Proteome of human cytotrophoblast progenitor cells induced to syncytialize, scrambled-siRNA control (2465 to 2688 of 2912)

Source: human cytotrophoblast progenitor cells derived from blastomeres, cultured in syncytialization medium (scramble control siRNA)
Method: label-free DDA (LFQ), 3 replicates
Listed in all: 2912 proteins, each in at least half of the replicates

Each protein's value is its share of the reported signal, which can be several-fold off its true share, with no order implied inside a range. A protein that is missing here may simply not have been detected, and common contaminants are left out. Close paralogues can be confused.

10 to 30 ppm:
Alanyl-tRNA editing protein Aarsd1 (AARSD1)
Multidrug resistance-associated protein 1 (ABCC1)
ATP-binding cassette sub-family F member 3 (ABCF3)
BRISC complex subunit Abraxas 2 (ABRAXAS2)
Peroxisomal acyl-coenzyme A oxidase 3 (ACOX3)
Long-chain-fatty-acid--CoA ligase 4 (ACSL4)
Glycogen debranching enzyme (AGL)
Protein argonaute-1 (AGO1/AGO3/AGO4)
GDP-Man:Man(3)GlcNAc(2)-PP-Dol alpha-1,2-mannosyltransferase (ALG11)
Anoctamin-6 (ANO6)
Methylthioribulose-1-phosphate dehydratase (APIP)
Amyloid-beta precursor protein (APP)
Arf-GAP with Rho-GAP domain, ANK repeat and PH domain-containing protein 1 (ARAP1)
Rho GTPase-activating protein 5 (ARHGAP5)
Armadillo repeat-containing protein 10 (ARMC10)
Activating signal cointegrator 1 complex subunit 1 (ASCC1)
Outer mitochondrial transmembrane helix translocase (ATAD1)
Cysteine protease ATG4B (ATG4B)
Phospholipid-transporting ATPase IG (ATP11C)
BRISC and BRCA1-A complex member 2 (BABAM2)
Barrier-to-autointegration factor (BANF1)
Mitochondrial chaperone BCS1 (BCS1L)
Calcium-binding and coiled-coil domain-containing protein 2 (CALCOCO2)
Calcium/calmodulin-dependent protein kinase type 1D (CAMK1D)
Caspase-4 (CASP4)
Caspase-7 (CASP7)
Coiled-coil domain-containing protein 93 (CCDC93)
Cell cycle progression protein 1 (CCPG1)
Copper chaperone for superoxide dismutase (CCS)
CD2-associated protein (CD2AP)
Tumor necrosis factor receptor superfamily member 5 (CD40)
Membrane cofactor protein (CD46)
Cell division cycle 5-like protein (CDC5L)
Cyclin-dependent kinase 4 (CDK4)
Centrosomal protein of 170 kDa (CEP170)
N-acylneuraminate cytidylyltransferase (CMAS)
Conserved oligomeric Golgi complex subunit 2 (COG2)
Conserved oligomeric Golgi complex subunit 4 (COG4)
Conserved oligomeric Golgi complex subunit 5 (COG5)
Collectin-12 (COLEC12)
COP9 signalosome complex subunit 7a (COPS7A)
Serine/threonine-protein phosphatase CPPED1 (CPPED1)
Casein kinase I isoform alpha (CSNK1A1/CSNK1A1L)
Cleavage stimulation factor subunit 3 (CSTF3)
Dephospho-CoA kinase domain-containing protein (DCAKD)
ATP-dependent RNA helicase DDX18 (DDX18)
Nucleolar RNA helicase 2 (DDX21)
Peroxisomal 2,4-dienoyl-CoA reductase [(3E)-enoyl-CoA-producing] (DECR2)
Deoxyribose-phosphate aldolase (DERA)
ATP-dependent DNA/RNA helicase DHX36 (DHX36)
Disks large-associated protein 4 (DLGAP4)
Dynein axonemal assembly factor 5 (DNAAF5)
DnaJ homolog subfamily C member 5 (DNAJC5)
DnaJ homolog subfamily C member 9 (DNAJC9)
Dedicator of cytokinesis protein 1 (DOCK1)
Dr1-associated corepressor (DRAP1)
Eukaryotic translation initiation factor 4 gamma 3 (EIF4G3)
Elongator complex protein 1 (ELP1)
Epsin-1 (EPN1)
Epidermal growth factor receptor kinase substrate 8 (EPS8)
Exocyst complex component 6B (EXOC6B)
Fatty acid-binding protein, heart (FABP3)
FAS-associated factor 1 (FAF1)
Fibroblast growth factor 2 (FGF2)
Pre-mRNA 3'-end-processing factor FIP1 (FIP1L1)
FK506-binding protein 15 (FKBP15)
Fibronectin type-III domain-containing protein 3A (FNDC3A)
Protein farnesyltransferase subunit beta (FNTB)
Focadhesin (FOCAD)
FYVE and coiled-coil domain-containing protein 1 (FYCO1)
Gem-associated protein 5 (GEMIN5)
Ribosome-releasing factor 2, mitochondrial (GFM2)
Glutamine--fructose-6-phosphate aminotransferase [isomerizing] 2 (GFPT2)
Growth hormone-inducible transmembrane protein (GHITM)
Alpha-galactosidase A (GLA)
Cytokine-like nuclear factor N-PAC (GLYR1)
Guanine nucleotide-binding protein-like 3 (GNL3)
Protein GOLM2 (GOLM2)
Protein GPR107 (GPR107)
GrpE protein homolog 1, mitochondrial (GRPEL1)
Antiviral innate immune response effector IFIT1 (IFIT1)
Inositol polyphosphate 1-phosphatase (INPP1)
Immunity-related GTPase family Q protein (IRGQ)
Iron-sulfur cluster assembly enzyme ISCU (ISCU)
Integrin beta-5 (ITGB5)
Protein IWS1 homolog (IWS1)
Endoribonuclease LACTB2 (LACTB2)
Leukemia inhibitory factor receptor (LIFR)
Endoplasmic reticulum junction formation protein lunapark (LNPK)
E3 ubiquitin-protein ligase LRSAM1 (LRSAM1)
Leucine zipper protein 1 (LUZP1)
Melanoma-associated antigen D1 (MAGED1)
Mitogen-activated protein kinase kinase kinase 20 (MAP3K20)
Methylmalonyl-CoA epimerase, mitochondrial (MCEE)
DNA replication licensing factor MCM3 (MCM3)
Alpha-1,3-mannosyl-glycoprotein 2-beta-N-acetylglucosaminyltransferase (MGAT1)
Double-strand break repair protein MRE11 (MRE11)
Large ribosomal subunit protein uL14m (MRPL14)
Large ribosomal subunit protein uL15m (MRPL15)
Large ribosomal subunit protein uL3m (MRPL3)
Large ribosomal subunit protein mL40 (MRPL40)
Large ribosomal subunit protein mL44 (MRPL44)
Large ribosomal subunit protein uL29m (MRPL47)
Large ribosomal subunit protein bL9m (MRPL9)
Small ribosomal subunit protein mS23 (MRPS23)
Small ribosomal subunit protein mS25 (MRPS25)
DNA mismatch repair protein Msh2 (MSH2)
DNA mismatch repair protein Msh6 (MSH6)
N-alpha-acetyltransferase 25, NatB auxiliary subunit (NAA25)
Glutamine-dependent NAD(+) synthetase (NADSYN1)
Neurochondrin (NCDN)
Protein NDRG3 (NDRG3)
NADH dehydrogenase [ubiquinone] 1 beta subcomplex subunit 9 (NDUFB9)
E3 ubiquitin-protein ligase NEDD4 (NEDD4)
60S ribosomal export protein NMD3 (NMD3)
Glycylpeptide N-tetradecanoyltransferase 2 (NMT2)
Polynucleotide 5'-hydroxyl-kinase NOL9 (NOL9)
Neuropilin-2 (NRP2)
Nuclear RNA export factor 1 (NXF1)
Protein O-GlcNAcase (OGA)
5-oxoprolinase (OPLAH)
Esterase OVCA2 (OVCA2)
Protein kinase C and casein kinase substrate in neurons protein 3 (PACSIN3)
Protein PALS2 (PALS2)
Poly(A) polymerase alpha (PAPOLA/PAPOLB)
PEST proteolytic signal-containing nuclear protein (PCNP)
Protein RRP5 homolog (PDCD11)
Programmed cell death protein 5 (PDCD5)
Phosducin-like protein 3 (PDCL3)
Platelet-derived growth factor receptor alpha (PDGFRA)
Peflin (PEF1)
Pleckstrin homology-like domain family B member 2 (PHLDB2)
Phosphatidylinositol 4-kinase type 2-alpha (PI4K2A)
GPI-anchor transamidase component PIGU (PIGU)
Phosphatidylinositol 5-phosphate 4-kinase type-2 beta (PIP4K2B)
Pleckstrin homology domain-containing family A member 5 (PLEKHA5)
Patatin-like phospholipase domain-containing protein 6 (PNPLA6)
Polymerase delta-interacting protein 2 (POLDIP2)
Polymerase delta-interacting protein 3 (POLDIP3)
DNA-directed RNA polymerase II subunit RPB3 (POLR2C)
DNA-directed RNA polymerases I, II, and III subunit RPABC1 (POLR2E)
Protein phosphatase 1B (PPM1B)
Serine/threonine-protein phosphatase 4 regulatory subunit 1 (PPP4R1)
5'-AMP-activated protein kinase subunit beta-1 (PRKAB1)
Endothelial protein C receptor (PROCR)
Serine/threonine-protein kinase PRP4 homolog (PRP4K)
Pre-mRNA-processing factor 40 homolog A (PRPF40A)
Focal adhesion kinase 1 (PTK2)
Protein tyrosine phosphatase type IVA 2 (PTP4A2/PTP4A1)
Pentraxin-related protein PTX3 (PTX3)
Pseudouridine-5'-phosphatase (PUDP)
Pumilio homolog 1 (PUM1)
Geranylgeranyl transferase type-2 subunit alpha (RABGGTA)
Rab-like protein 3 (RABL3)
Double-strand-break repair protein rad21 homolog (RAD21)
Ras GTPase-activating protein 1 (RASA1)
Serine hydrolase RBBP9 (RBBP9)
RNA-binding protein 42 (RBM42)
E3 ubiquitin-protein ligase RBX1 (RBX1)
RING-box protein 2 (RNF7)
Ribonucleoside-diphosphate reductase subunit M2 B (RRM2B)
Protein scribble homolog (SCRIB)
Serine dehydratase-like (SDSL)
Histone-lysine N-methyltransferase SETD7 (SETD7)
Sedoheptulokinase (SHPK)
Solute carrier family 12 member 4 (SLC12A4)
Mitochondrial dicarboxylate carrier (SLC25A10)
Electrogenic aspartate/glutamate antiporter SLC25A12, mitochondrial (SLC25A12)
Proton-coupled zinc antiporter SLC30A1 (SLC30A1)
Solute carrier family 38 member 10 (SLC38A10)
Stromal membrane-associated protein 2 (SMAP2)
U2 small nuclear ribonucleoprotein B'' (SNRPB2)
Sorting nexin-27 (SNX27)
Spartin (SPART)
Cytospin-A (SPECC1L)
SPRY domain-containing protein 7 (SPRYD7)
Splicing regulatory glutamine/lysine-rich protein 1 (SREK1)
Serine/arginine repetitive matrix protein 1 (SRRM1)
Serine/arginine-rich splicing factor 10 (SRSF10)
FACT complex subunit SSRP1 (SSRP1)
Serine/threonine-protein kinase 10 (STK10)
STE20/SPS1-related proline-alanine-rich protein kinase (STK39)
Striatin-interacting protein 1 (STRIP1)
Syntaxin-18 (STX18)
Syntaxin-4 (STX4)
Syntaxin-binding protein 1 (STXBP1)
Sulfotransferase 1A1 (SULT1A1/SULT1A2)
Transcription elongation factor SPT6 (SUPT6H)
Switch-associated protein 70 (SWAP70)
Tubulin-specific chaperone C (TBCC)
THO complex subunit 6 (THOC6)
Cytotoxic granule associated RNA binding protein TIA1 (TIA1)
Bax inhibitor 1 (TMBIM6)
BOS complex subunit TMEM147 (TMEM147)
Transportin-2 (TNPO2)
Mitochondrial import receptor subunit TOM34 (TOMM34)
EKC/KEOPS complex subunit TP53RK (TP53RK)
Thiopurine S-methyltransferase (TPMT)
Tumor protein p63-regulated gene 1-like protein (TPRG1L)
Tripartite motif-containing protein 16 (TRIM16)
E3 ubiquitin-protein ligase TRIM21 (TRIM21)
Thyroid receptor-interacting protein 11 (TRIP11)
Multifunctional methyltransferase subunit TRM112-like protein (TRMT112)
Gamma-tubulin complex component 3 (TUBGCP3)
Ubiquitin-protein ligase E3A (UBE3A)
E3 ubiquitin-protein ligase UBR1 (UBR1)
Ufm1-specific protease 2 (UFSP2)
UDP-glucose:glycoprotein glucosyltransferase 2 (UGGT2)
Cytochrome b-c1 complex subunit 7 (UQCRB)
Ubiquitin carboxyl-terminal hydrolase 10 (USP10)
Ubiquitin carboxyl-terminal hydrolase 15 (USP15)
Ubiquitin carboxyl-terminal hydrolase 47 (USP47)
Vesicle-associated membrane protein 7 (VAMP7)
Vasorin (VASN)
Vacuolar protein sorting-associated protein 16 homolog (VPS16)
Vacuolar protein sorting-associated protein 18 homolog (VPS18)
Vacuolar protein sorting-associated protein 26C (VPS26C)
Vacuolar protein sorting-associated protein 33A (VPS33A)
Vacuolar protein sorting-associated protein 37A (VPS37A)
von Willebrand factor A domain-containing protein 5A (VWA5A)
WD repeat domain phosphoinositide-interacting protein 2 (WIPI2)
Protein wntless homolog (WLS)
Tyrosine--tRNA ligase, mitochondrial (YARS2)
Zinc finger protein ZPR1 (ZPR1)